**Rattus norvegicus Mtss1 (MTSS I-BAR domain containing 1)**

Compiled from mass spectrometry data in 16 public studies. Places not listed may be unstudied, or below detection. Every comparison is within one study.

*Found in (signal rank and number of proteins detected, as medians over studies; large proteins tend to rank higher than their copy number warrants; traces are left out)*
* blood	#920 of 1400 (1 study)
* spinal cord	#2700 of 7100 (1 study)
* glomerulus	#2700 of 6200 (1 study)
* cerebellum molecular layer	#2600 of 5100 (1 study)
* cerebellar white matter	#2600 of 4900 (1 study)
* neurointermediate lobe of pituitary	#3400 of 7800 (1 study)
* cardiomyocytes	#3100 of 5500 (1 study)
* cortical neurons	#3100 of 4700 (1 study)
* liver	#3100 of 4600 (3 studies, 2200 to 3800)
* kidney tubules	#3700 of 5900 (1 study)
* INS-1E cells	#5000 of 10000 (1 study)
* kidney	#4400 of 7600 (2 studies, 4100 to 4800)
* primitive heart tube	#4400 of 7100 (1 study)

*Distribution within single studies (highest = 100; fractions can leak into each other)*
* fractions of INS-1E cells: cytoplasm 100, whole 57, membranes 45, nucleus 43

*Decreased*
* thapsigargin 200 nM (24 h) vs untreated [rat INS-1E insulinoma cells]: 1.5× (n=2)
* 6 h after oleic acid vs before treatment [lung tissue of rats]: 1.6× (n=3)

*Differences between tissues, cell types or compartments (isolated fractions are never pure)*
* tubules vs glomeruli, after ex vivo perifusion [Rattus norvegicus]: 2.7× lower (n=3)

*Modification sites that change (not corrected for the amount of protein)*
* S316 phosphorylation (A0A0G2K2D5): thapsigargin vs untreated [differentiated rat L6 myotubes]: 4× higher (n=4)
* S319 phosphorylation (A0A0G2K2D5): thapsigargin vs untreated [differentiated rat L6 myotubes]: 3× higher (n=4)
* S322 phosphorylation (A0A0G2K2D5): thapsigargin vs untreated [differentiated rat L6 myotubes]: quantified only in thapsigargin (n=4)